# Oryza sativa OsJ_12757 (SANT domain-containing protein) [A0A8J8YB09]

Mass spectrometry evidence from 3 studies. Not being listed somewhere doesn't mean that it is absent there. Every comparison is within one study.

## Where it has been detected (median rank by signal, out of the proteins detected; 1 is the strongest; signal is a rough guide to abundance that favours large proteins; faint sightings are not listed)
  seed | rank 1300 of 6000 (1 study)
  cultured cells | rank 760 of 1900 (1 study)

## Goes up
  150 mM NaCl (12 h) vs untreated, in leaves of two-week-old hydroponically grown rice plants: 1.5-fold (n=3)

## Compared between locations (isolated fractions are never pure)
  seed vs leaf, in Oryza sativa: 18-fold higher (n=3)